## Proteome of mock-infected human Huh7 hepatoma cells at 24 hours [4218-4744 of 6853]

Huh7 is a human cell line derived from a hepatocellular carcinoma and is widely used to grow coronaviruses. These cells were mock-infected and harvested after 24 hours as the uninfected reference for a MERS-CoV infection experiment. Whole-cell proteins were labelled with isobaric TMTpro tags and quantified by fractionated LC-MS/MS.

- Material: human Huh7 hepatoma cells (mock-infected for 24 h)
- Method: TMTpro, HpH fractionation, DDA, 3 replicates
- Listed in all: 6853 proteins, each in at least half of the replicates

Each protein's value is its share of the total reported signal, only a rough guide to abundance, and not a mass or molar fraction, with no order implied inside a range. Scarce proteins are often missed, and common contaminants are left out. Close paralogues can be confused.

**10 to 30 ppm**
gene_name	name
AAGAB	Alpha- and gamma-adaptin-binding protein p34
AAR2	Protein AAR2 homolog
ABCA1	Phospholipid-transporting ATPase ABCA1
ABCC5	ATP-binding cassette sub-family C member 5
ABHD17B	Alpha/beta hydrolase domain-containing protein 17B
ABHD6	Monoacylglycerol lipase ABHD6
ABI1	Abl interactor 1
ACSM2B	Acyl-coenzyme A synthetase ACSM2B, mitochondrial
ACTC1	Actin, alpha cardiac muscle 1
ACTR10	Actin-related protein 10
ACTR1B	Beta-centractin
ADAM17	Disintegrin and metalloproteinase domain-containing protein 17
ADCY6	Adenylate cyclase type 6
ADCY9	Adenylate cyclase type 9
ADGRE5	Adhesion G protein-coupled receptor E5
AFG2B	ATPase family gene 2 protein homolog B
AGA	N(4)-(beta-N-acetylglucosaminyl)-L-asparaginase
AGMO	Alkylglycerol monooxygenase
AKT1S1	Proline-rich AKT1 substrate 1
ALG11	GDP-Man:Man(3)GlcNAc(2)-PP-Dol alpha-1,2-mannosyltransferase
ALS2	Alsin
ANKRD46	Ankyrin repeat domain-containing protein 46
APIP	Methylthioribulose-1-phosphate dehydratase
APPL1	DCC-interacting protein 13-alpha
ARFIP2	Arfaptin-2
ARHGAP12	Rho GTPase-activating protein 12
ARHGEF18	Rho guanine nucleotide exchange factor 18
ARHGEF5	Rho guanine nucleotide exchange factor 5
ARL6IP5	PRA1 family protein 3
ARPIN	Arpin
ASPSCR1	Tether containing UBX domain for GLUT4
ASRGL1	Isoaspartyl peptidase/L-asparaginase
ATAD2B	ATPase family AAA domain-containing protein 2B
ATE1	Arginyl-tRNA--protein transferase 1
ATP10D	Phospholipid-transporting ATPase VD
ATP6AP2	Renin receptor
ATPAF2	ATP synthase mitochondrial F1 complex assembly factor 2
BABAM1	BRISC and BRCA1-A complex member 1
BCAR1	Breast cancer anti-estrogen resistance protein 1
BCL2L1	Bcl-2-like protein 1
BECN1	Beclin-1
BLM	RecQ-like DNA helicase BLM
BLTP2	Bridge-like lipid transfer protein family member 2
BLTP3A	Bridge-like lipid transfer protein family member 3A
BRAF	Serine/threonine-protein kinase B-raf
BRAP	BRCA1-associated protein
BRCC3	Lys-63-specific deubiquitinase BRCC36
BRD7	Bromodomain-containing protein 7
BRMS1	Breast cancer metastasis-suppressor 1
BRPF3	Bromodomain and PHD finger-containing protein 3
BUD23	18S rRNA (guanine-N(7))-methyltransferase
BUD31	Protein BUD31 homolog
C15orf40	UPF0235 protein C15orf40
C1GALT1C1	C1GALT1-specific chaperone 1
C1orf52	UPF0690 protein C1orf52
C8orf82	UPF0598 protein C8orf82
CA5A	Carbonic anhydrase 5A, mitochondrial
CACFD1	Calcium channel flower homolog
CADM1	Cell adhesion molecule 1
CALCOCO2	Calcium-binding and coiled-coil domain-containing protein 2
CASC3	Protein CASC3
CASP2	Caspase-2
CASP4	Caspase-4
CASP8	Caspase-8
CBLL1	E3 ubiquitin-protein ligase Hakai
CBX4	E3 SUMO-protein ligase CBX4
CC2D1A	Coiled-coil and C2 domain-containing protein 1A
CC2D1B	Coiled-coil and C2 domain-containing protein 1B
CCDC117	Coiled-coil domain-containing protein 117
CCDC167	Coiled-coil domain-containing protein 167
CCNB2	G2/mitotic-specific cyclin-B2
CCNH	Cyclin-H
CCNT1	Cyclin-T1
CD47	Leukocyte surface antigen CD47
CD7	T-cell antigen CD7
CDCA2	Cell division cycle-associated protein 2
CDIPT	CDP-diacylglycerol--inositol 3-phosphatidyltransferase
CERS1	Ceramide synthase 1
CFH	Complement factor H
CGNL1	Cingulin-like protein 1
CHCHD2	Coiled-coil-helix-coiled-coil-helix domain-containing protein 2
CHCHD4	Mitochondrial intermembrane space import and assembly protein 40
CHEK1	Serine/threonine-protein kinase Chk1
CHIC2	Cysteine-rich hydrophobic domain-containing protein 2
CHTF18	Chromosome transmission fidelity protein 18 homolog
CIB1	Calcium and integrin-binding protein 1
CIRBP	Cold-inducible RNA-binding protein
CLK3	Dual specificity protein kinase CLK3
CLRN3	Clarin-3
CMC1	COX assembly mitochondrial protein homolog
CMIP	C-Maf-inducing protein
CNBP	CCHC-type zinc finger nucleic acid binding protein
COMMD10	COMM domain-containing protein 10
COMMD4	COMM domain-containing protein 4
COQ9	Ubiquinone biosynthesis protein COQ9, mitochondrial
COX19	Cytochrome c oxidase assembly protein COX19
CPNE2	Copine-2
CRACD	Capping protein-inhibiting regulator of actin dynamics
CREB1	Cyclic AMP-responsive element-binding protein 1
CRYZL1	Quinone oxidoreductase-like protein 1
CTU2	Cytoplasmic tRNA 2-thiolation protein 2
CYP2J2	Cytochrome P450 2J2
DCAF5	DDB1- and CUL4-associated factor 5
DCAF8	DDB1- and CUL4-associated factor 8
DCAKD	Dephospho-CoA kinase domain-containing protein
DCK	Deoxycytidine kinase
DCP2	m7GpppN-mRNA hydrolase
DCTN6	Dynactin subunit 6
DDHD2	Triacylglycerol hydrolase DDHD2
DDX59	Probable ATP-dependent RNA helicase DDX59
DEGS1	Sphingolipid delta(4)-desaturase DES1
DENND4C	DENN domain-containing protein 4C
DHPS	Deoxyhypusine synthase
DHRS13	Dehydrogenase/reductase SDR family member 13
DHX57	Putative ATP-dependent RNA helicase DHX57
DIS3L2	DIS3-like exonuclease 2
DLGAP5	Disks large-associated protein 5
DMAC2L	ATP synthase subunit s, mitochondrial
DNAAF10	Dynein axonemal assembly factor 10
DNAJC17	DnaJ homolog subfamily C member 17
DNAJC25	DnaJ homolog subfamily C member 25
DNM1	Dynamin-1
DOCK5	Dedicator of cytokinesis protein 5
DPY19L3	Protein C-mannosyl-transferase DPY19L3
DPYSL5	Dihydropyrimidinase-related protein 5
DR1	Protein Dr1
DSN1	Kinetochore-associated protein DSN1 homolog
DUS2	tRNA-dihydrouridine(20) synthase [NAD(P)+]-like
DVL3	Segment polarity protein dishevelled homolog DVL-3
DYRK2	Dual specificity tyrosine-phosphorylation-regulated kinase 2
DYSF	Dysferlin
ECD	Protein ecdysoneless homolog
EDEM2	ER degradation-enhancing alpha-mannosidase-like protein 2
EIF2AK3	Eukaryotic translation initiation factor 2-alpha kinase 3
EIPR1	EARP and GARP complex-interacting protein 1
ELL2	RNA polymerase II elongation factor ELL2
ELP4	Elongator complex protein 4
ELP6	Elongator complex protein 6
EML2	Echinoderm microtubule-associated protein-like 2
ENPP3	Ectonucleotide pyrophosphatase/phosphodiesterase family member 3
ENTPD7	Ectonucleoside triphosphate diphosphohydrolase 7
ERCC4	DNA repair endonuclease XPF
ERGIC2	Endoplasmic reticulum-Golgi intermediate compartment protein 2
ETHE1	Persulfide dioxygenase ETHE1, mitochondrial
EXOSC5	Exosome complex component RRP46
FADS3	Fatty acid desaturase 3
FAM107B	Protein FAM107B
FAM13A	Protein FAM13A
FAM169A	Soluble lamin-associated protein of 75 kDa
FAM177A1	Protein FAM177A1
FAM234A	Protein FAM234A
FAM83G	Protein FAM83G
FAM8A1	Protein FAM8A1
FBXO7	F-box only protein 7
FDXR	NADPH:adrenodoxin oxidoreductase, mitochondrial
FIGNL2	Fidgetin-like protein 2
FITM2	Acyl-coenzyme A diphosphatase FITM2
FKBP7	Peptidyl-prolyl cis-trans isomerase FKBP7
FLYWCH2	FLYWCH family member 2
FNTA	Protein farnesyltransferase/geranylgeranyltransferase type-1 subunit alpha
FOXA2	Hepatocyte nuclear factor 3-beta
FRA10AC1	Protein FRA10AC1
FRG1	Protein FRG1
FRYL	Protein furry homolog-like
FUCA1	Tissue alpha-L-fucosidase
FUT8	Alpha-(1,6)-fucosyltransferase
FYCO1	FYVE and coiled-coil domain-containing protein 1
FYTTD1	UAP56-interacting factor
GADD45GIP1	Large ribosomal subunit protein mL64
GAS2L3	GAS2-like protein 3
GCAT	2-amino-3-ketobutyrate coenzyme A ligase, mitochondrial
GCH1	GTP cyclohydrolase 1
GDA	Guanine deaminase
GEMIN2	Gem-associated protein 2
GEMIN6	Gem-associated protein 6
GFPT2	Glutamine--fructose-6-phosphate aminotransferase [isomerizing] 2
GGPS1	Geranylgeranyl pyrophosphate synthase
GGT7	Glutathione hydrolase 7
GJB1	Gap junction beta-1 protein
GLCE	D-glucuronyl C5-epimerase
GLMN	Glomulin
GLRX	Glutaredoxin-1
GLTP	Glycolipid transfer protein
GNAI1	Guanine nucleotide-binding protein G(i) subunit alpha-1
GNPNAT1	Glucosamine 6-phosphate N-acetyltransferase
GNPTAB	N-acetylglucosamine-1-phosphotransferase subunits alpha/beta
GPAM	Glycerol-3-phosphate acyltransferase 1, mitochondrial
GPR89A	Golgi pH regulator A
GRAMD1A	Protein Aster-A
GREB1L	GREB1-like protein
GRPEL2	GrpE protein homolog 2, mitochondrial
GSDMD	Gasdermin-D
GSK3A	Glycogen synthase kinase-3 alpha
GTSF1	Gametocyte-specific factor 1
GUF1	Translation factor GUF1, mitochondrial
GULP1	PTB domain-containing engulfment adapter protein 1
HAUS3	HAUS augmin-like complex subunit 3
HAUS4	HAUS augmin-like complex subunit 4
HAUS8	HAUS augmin-like complex subunit 8
HDDC3	Guanosine-3',5'-bis(diphosphate) 3'-pyrophosphohydrolase MESH1
HERC4	Probable E3 ubiquitin-protein ligase HERC4
HUS1	Checkpoint protein HUS1
HYPK	Huntingtin-interacting protein K
IFT25	Intraflagellar transport protein 25 homolog
IKBKB	Inhibitor of nuclear factor kappa-B kinase subunit beta
IKBKG	NF-kappa-B essential modulator
INO80	Chromatin-remodeling ATPase INO80
INTS2	Integrator complex subunit 2
IP6K1	Inositol hexakisphosphate kinase 1
IPO8	Importin-8
IRF3	Interferon regulatory factor 3
ITM2C	Integral membrane protein 2C
ITPRID2	Protein ITPRID2
ITSN2	Intersectin-2
JAG1	Protein jagged-1
KCTD3	BTB/POZ domain-containing protein KCTD3
KDM4B	Lysine-specific demethylase 4B
KDM5B	Lysine-specific demethylase 5B
KIF20A	Kinesin-like protein KIF20A
KIF3A	Kinesin-like protein KIF3A
KIF5A	Kinesin heavy chain isoform 5A
KTI12	Protein KTI12 homolog
LANCL1	Glutathione S-transferase LANCL1
LANCL2	LanC-like protein 2
LCMT1	Leucine carboxyl methyltransferase 1
LCORL	Ligand-dependent nuclear receptor corepressor-like protein
LENG1	Leukocyte receptor cluster member 1
LENG8	Leukocyte receptor cluster member 8
LGALS3BP	Galectin-3-binding protein
LGMN	Legumain
LHPP	Phospholysine phosphohistidine inorganic pyrophosphate phosphatase
LIMD2	LIM domain-containing protein 2
LIN7A	Protein lin-7 homolog A
LIPC	Hepatic triacylglycerol lipase
LMAN2L	VIP36-like protein
LOX	Protein-lysine 6-oxidase
LPCAT1	Lysophosphatidylcholine acyltransferase 1
LZTFL1	Leucine zipper transcription factor-like protein 1
MAFG	Transcription factor MafG
MAGI3	Membrane-associated guanylate kinase, WW and PDZ domain-containing protein 3
MAK16	Protein MAK16 homolog
MALSU1	Mitochondrial assembly of ribosomal large subunit protein 1
MANBA	Beta-mannosidase
MAP4K3	Mitogen-activated protein kinase kinase kinase kinase 3
MAPK8	Mitogen-activated protein kinase 8
MAPK9	Mitogen-activated protein kinase 9
MAPKAP1	Target of rapamycin complex 2 subunit MAPKAP1
MARCHF5	E3 ubiquitin-protein ligase MARCHF5
MARK3	MAP/microtubule affinity-regulating kinase 3
MAU2	MAU2 chromatid cohesion factor homolog
MAX	Protein max
MBOAT7	Membrane-bound acylglycerophosphatidylinositol O-acyltransferase MBOAT7
MCRIP1	Mapk-regulated corepressor-interacting protein 1
MDP1	Magnesium-dependent phosphatase 1
MED12	Mediator of RNA polymerase II transcription subunit 12
MED18	Mediator of RNA polymerase II transcription subunit 18
MED4	Mediator of RNA polymerase II transcription subunit 4
MICU2	Calcium uptake protein 2, mitochondrial
MIEF1	Mitochondrial dynamics protein MIEF1
MIER1	Mesoderm induction early response protein 1
MIF	Macrophage migration inhibitory factor
MLLT1	Protein ENL
MPI	Mannose-6-phosphate isomerase
MRFAP1	MORF4 family-associated protein 1
MRGBP	MRG/MORF4L-binding protein
MRM2	rRNA methyltransferase 2, mitochondrial
MRPL49	Large ribosomal subunit protein mL49
MRPL53	Large ribosomal subunit protein mL53
MRPS17	Small ribosomal subunit protein uS17m
MRPS18A	Large ribosomal subunit protein mL66
MRPS24	Small ribosomal subunit protein uS3m
MT-ND5	NADH-ubiquinone oxidoreductase chain 5
MTARC2	Mitochondrial amidoxime reducing component 2
MTFMT	Methionyl-tRNA formyltransferase, mitochondrial
MTFR1	Mitochondrial fission regulator 1
MTMR1	Phosphatidylinositol-3-phosphate phosphatase MTMR1
MTRR	Methionine synthase reductase
NAA16	N-alpha-acetyltransferase 16, NatA auxiliary subunit
NCDN	Neurochondrin
NCOR2	Nuclear receptor corepressor 2
NDE1	Nuclear distribution protein nudE homolog 1
NECAP1	Adaptin ear-binding coat-associated protein 1
NECTIN3	Nectin-3
NEDD4	E3 ubiquitin-protein ligase NEDD4
NEMP1	Nuclear envelope integral membrane protein 1
NFATC2	Nuclear factor of activated T-cells, cytoplasmic 2
NHSL1	NHS-like protein 1
NMNAT1	Nicotinamide/nicotinic acid mononucleotide adenylyltransferase 1
NNMT	Nicotinamide N-methyltransferase
NOL12	Nucleolar protein 12
NOMO3	BOS complex subunit NOMO3
NOP10	H/ACA ribonucleoprotein complex subunit 3
NOVA1	RNA-binding protein Nova-1
NR2C2AP	Nuclear receptor 2C2-associated protein
NSMCE3	Non-structural maintenance of chromosomes element 3 homolog
NT5C	5'(3')-deoxyribonucleotidase, cytosolic type
NUDCD1	NudC domain-containing protein 1
NUDT2	Bis(5'-nucleosyl)-tetraphosphatase [asymmetrical]
NUDT4	Diphosphoinositol polyphosphate phosphohydrolase 2
OCLN	Occludin
ORC6	Origin recognition complex subunit 6
OSGEPL1	tRNA N6-adenosine threonylcarbamoyltransferase, mitochondrial
P2RX4	P2X purinoceptor 4
P3H2	Prolyl 3-hydroxylase 2
PARL	Presenilin-associated rhomboid-like protein, mitochondrial
PARP12	Protein mono-ADP-ribosyltransferase PARP12
PARS2	Probable proline--tRNA ligase, mitochondrial
PAXX	Protein PAXX
PDK1	[Pyruvate dehydrogenase (acetyl-transferring)] kinase isozyme 1, mitochondrial
PDRG1	p53 and DNA damage-regulated protein 1
PDXP	Chronophin
PDZD11	PDZ domain-containing protein 11
PEX6	Peroxisomal ATPase PEX6
PHRF1	PHD and RING finger domain-containing protein 1
PIBF1	Progesterone-induced-blocking factor 1
PIGA	Phosphatidylinositol N-acetylglucosaminyltransferase subunit A
PIGO	GPI ethanolamine phosphate transferase 3, catalytic subunit
PIGU	GPI-anchor transamidase component PIGU
PIKFYVE	1-phosphatidylinositol 3-phosphate 5-kinase
PINX1	PIN2/TERF1-interacting telomerase inhibitor 1
PIP5K1A	Phosphatidylinositol 4-phosphate 5-kinase type-1 alpha
PITPNA	Phosphatidylinositol transfer protein alpha isoform
PKLR	Pyruvate kinase PKLR
PLA2G15	Lysosomal phospholipase A and acyltransferase
PLEKHG3	Pleckstrin homology domain-containing family G member 3
PLEKHJ1	Pleckstrin homology domain-containing family J member 1
PNISR	Arginine/serine-rich protein PNISR
PNKD	Probable thioesterase PNKD
POLR2K	DNA-directed RNA polymerases I, II, and III subunit RPABC4
POLR3E	DNA-directed RNA polymerase III subunit RPC5
POP7	Ribonuclease P protein subunit p20
POU2F1	POU domain, class 2, transcription factor 1
PPIE	Peptidyl-prolyl cis-trans isomerase E
PPIG	Peptidyl-prolyl cis-trans isomerase G
PPP1R9A	Neurabin-1
PPP1R9B	Neurabin-2
PPP2R5C	Serine/threonine-protein phosphatase 2A 56 kDa regulatory subunit gamma isoform
PPP4R3B	Serine/threonine-protein phosphatase 4 regulatory subunit 3B
PPT2	Lysosomal thioesterase PPT2
PRKACB	cAMP-dependent protein kinase catalytic subunit beta
PRPF38B	Pre-mRNA-splicing factor 38B
PRSS3	Trypsin-3
PSMD10	26S proteasome non-ATPase regulatory subunit 10
PSMG2	Proteasome assembly chaperone 2
PTER	N-acetyltaurine hydrolase
PTRHD1	Putative peptidyl-tRNA hydrolase PTRHD1
QTRT1	Queuine tRNA-ribosyltransferase catalytic subunit 1
RAB28	Ras-related protein Rab-28
RALBP1	RalA-binding protein 1
RANBP9	Ran-binding protein 9
RASAL2	Ras GTPase-activating protein nGAP
RASSF7	Ras association domain-containing protein 7
RBM45	RNA-binding protein 45
RBM7	RNA-binding protein 7
RBMS1	RNA-binding motif, single-stranded-interacting protein 1
RBMX2	RNA-binding motif protein, X-linked 2
RBP1	Retinol-binding protein 1
RBP2	Retinol-binding protein 2
RCOR3	REST corepressor 3
RELL1	RELT-like protein 1
REPIN1	DNA-binding protein REPIN1
RHOT1	Mitochondrial Rho GTPase 1
RIOK1	Serine/threonine-protein kinase RIO1
RIOK2	Serine/threonine-protein kinase RIO2
RIPOR1	Rho family-interacting cell polarization regulator 1
RLIG1	RNA ligase 1
RMC1	Regulator of MON1-CCZ1 complex
RMI1	RecQ-mediated genome instability protein 1
RNF10	E3 ubiquitin-protein ligase RNF10
RNF123	E3 ubiquitin-protein ligase RNF123
RPP38	Ribonuclease P protein subunit p38
RPS19BP1	Active regulator of SIRT1
RRAGA	Ras-related GTP-binding protein A
RRAS2	Ras-related protein R-Ras2
RRM2B	Ribonucleoside-diphosphate reductase subunit M2 B
RSPRY1	RING finger and SPRY domain-containing protein 1
RSRC2	Arginine/serine-rich coiled-coil protein 2
RUFY2	RUN and FYVE domain-containing protein 2
RUFY3	Protein RUFY3
RXRA	Retinoic acid receptor RXR-alpha
RXRB	Retinoic acid receptor RXR-beta
S100A6	Protein S100-A6
S100A9	Protein S100-A9
SAAL1	Protein SAAL1
SCAMP2	Secretory carrier-associated membrane protein 2
SCAP	Sterol regulatory element-binding protein cleavage-activating protein
SCGN	Secretagogin
SDE2	Splicing regulator SDE2
SEPSECS	O-phosphoseryl-tRNA(Sec) selenium transferase
SERF2	Small EDRK-rich factor 2
SERPINF1	Pigment epithelium-derived factor
SGSH	N-sulphoglucosamine sulphohydrolase
SHFL	Shiftless antiviral inhibitor of ribosomal frameshifting protein
SHOC2	Leucine-rich repeat protein SHOC-2
SIN3B	Paired amphipathic helix protein Sin3b
SIRT5	NAD-dependent protein deacylase sirtuin-5, mitochondrial
SKP2	S-phase kinase-associated protein 2
SLC17A5	Sialin
SLC1A4	Neutral amino acid transporter A
SLC22A9	Organic anion transporter 7
SLC25A4	ADP/ATP translocase 1
SLC25A42	Mitochondrial coenzyme A transporter SLC25A42
SLC25A46	Mitochondrial outer membrane protein SLC25A46
SLC29A2	Equilibrative nucleoside transporter 2
SLC30A5	Proton-coupled zinc antiporter SLC30A5
SLC30A7	Zinc transporter 7
SLC37A4	Glucose-6-phosphate exchanger SLC37A4
SLC44A1	Choline transporter-like protein 1
SLU7	Pre-mRNA-splicing factor SLU7
SMAP1	Stromal membrane-associated protein 1
SMIM20	Small integral membrane protein 20
SMPDL3A	Cyclic GMP-AMP phosphodiesterase SMPDL3A
SMYD5	Protein-lysine N-trimethyltransferase SMYD5
SNX14	Sorting nexin-14
SNX15	Sorting nexin-15
SNX17	Sorting nexin-17
SNX30	Sorting nexin-30
SORCS2	VPS10 domain-containing receptor SorCS2
SPG21	Maspardin
SPIN1	Spindlin-1
SPNS1	Protein spinster homolog 1
SPRYD7	SPRY domain-containing protein 7
SRA1	Steroid receptor RNA activator 1
SREK1	Splicing regulatory glutamine/lysine-rich protein 1
SRP19	Signal recognition particle 19 kDa protein
STAMBP	STAM-binding protein
STEEP1	STING ER exit protein
STIM2	Stromal interaction molecule 2
STK11IP	Serine/threonine-protein kinase 11-interacting protein
STK4	Serine/threonine-protein kinase 4
STRN4	Striatin-4
STX16	Syntaxin-16
STX6	Syntaxin-6
STXBP1	Syntaxin-binding protein 1
STXBP4	Syntaxin-binding protein 4
STXBP5	Syntaxin-binding protein 5
STXBP6	Syntaxin-binding protein 6
SUCO	SUN domain-containing ossification factor
SUDS3	Sin3 histone deacetylase corepressor complex component SDS3
SULT1A3	Sulfotransferase 1A3
SURF1	Surfeit locus protein 1
SUV39H2	Histone-lysine N-methyltransferase SUV39H2
SYNE3	Nesprin-3
SYNJ2	Synaptojanin-2
SYNPO	Synaptopodin
TAF6L	TAF6-like RNA polymerase II p300/CBP-associated factor-associated factor 65 kDa subunit 6L
TANC1	Protein TANC1
TAOK3	Serine/threonine-protein kinase TAO3
TARBP1	tRNA (guanosine(18)-2'-O)-methyltransferase TARBP1
TBC1D22A	TBC1 domain family member 22A
TBC1D2B	TBC1 domain family member 2B
TENT4B	Terminal nucleotidyltransferase 4B
TERF1	Telomeric repeat-binding factor 1
THADA	tRNA (32-2'-O)-methyltransferase regulator THADA
TIMM10	Mitochondrial import inner membrane translocase subunit Tim10
TMBIM1	Protein lifeguard 3
TMEM115	Transmembrane protein 115
TMEM141	Transmembrane protein 141
TMEM167B	Protein kish-B
TMEM168	Transmembrane protein 168
TMEM177	Transmembrane protein 177
TMEM201	Transmembrane protein 201
TMEM223	Transmembrane protein 223
TMEM41A	Transmembrane protein 41A
TMEM65	Transmembrane protein 65
TNFRSF10B	Tumor necrosis factor receptor superfamily member 10B
TNIK	TRAF2 and NCK-interacting protein kinase
TOMM40L	Mitochondrial import receptor subunit TOM40B
TOP3B	DNA topoisomerase 3-beta-1
TPRG1L	Tumor protein p63-regulated gene 1-like protein
TRAFD1	TRAF-type zinc finger domain-containing protein 1
TRAPPC2L	Trafficking protein particle complex subunit 2-like protein
TRIM26	Tripartite motif-containing protein 26
TRIM32	E3 ubiquitin-protein ligase TRIM32
TRMT10A	tRNA methyltransferase 10 homolog A
TRMT5	tRNA (guanine(37)-N(1))-methyltransferase
TSR2	Pre-rRNA-processing protein TSR2 homolog
TSSC4	U5 small nuclear ribonucleoprotein TSSC4
TTC19	Tetratricopeptide repeat protein 19, mitochondrial
TTC38	Tetratricopeptide repeat protein 38
TTC9C	Tetratricopeptide repeat protein 9C
TUBA8	Tubulin alpha-8 chain
TUBB3	Tubulin beta-3 chain
TUBGCP4	Gamma-tubulin complex component 4
TXNDC11	Thioredoxin domain-containing protein 11
TXNDC9	Thioredoxin domain-containing protein 9
UBE2C	Ubiquitin-conjugating enzyme E2 C
UBE2D1	Ubiquitin-conjugating enzyme E2 D1
UBE2L6	Ubiquitin/ISG15-conjugating enzyme E2 L6
UBE2V1	Ubiquitin-conjugating enzyme E2 variant 1
UBE2Z	Ubiquitin-conjugating enzyme E2 Z
UBXN6	UBX domain-containing protein 6
UEVLD	Ubiquitin-conjugating enzyme E2 variant 3
UFSP2	Ufm1-specific protease 2
UHRF2	E3 ubiquitin-protein ligase UHRF2
UIMC1	BRCA1-A complex subunit RAP80
UNC119B	Protein unc-119 homolog B
UQCRH	Cytochrome b-c1 complex subunit 6, mitochondrial
URI1	Unconventional prefoldin RPB5 interactor 1
UROD	Uroporphyrinogen decarboxylase
USH1C	Harmonin
VASN	Vasorin
VEZT	Vezatin
VPS13C	Intermembrane lipid transfer protein VPS13C
VPS26B	Vacuolar protein sorting-associated protein 26B
VPS4B	Vacuolar protein sorting-associated protein 4B
WASF1	Actin-binding protein WASF1
WDR13	WD repeat-containing protein 13
YIPF6	Protein YIPF6
YPEL5	Protein yippee-like 5
ZBTB11	Zinc finger and BTB domain-containing protein 11
ZBTB14	Zinc finger and BTB domain-containing protein 14
ZC2HC1A	Zinc finger C2HC domain-containing protein 1A
ZDHHC17	Palmitoyltransferase ZDHHC17
ZDHHC20	Palmitoyltransferase ZDHHC20
ZFAND6	AN1-type zinc finger protein 6
ZFPM1	Zinc finger protein ZFPM1
ZFYVE19	Abscission/NoCut checkpoint regulator
ZMYND11	Zinc finger MYND domain-containing protein 11
ZNF24	Zinc finger protein 24
ZNF280C	Zinc finger protein 280C
ZNF609	Zinc finger protein 609
ZNF629	Zinc finger protein 629
ZNF722	Zinc finger protein 722
ZNF800	Zinc finger protein 800
ZNG1A	Zinc-regulated GTPase metalloprotein activator 1A
ZZZ3	ZZ-type zinc finger-containing protein 3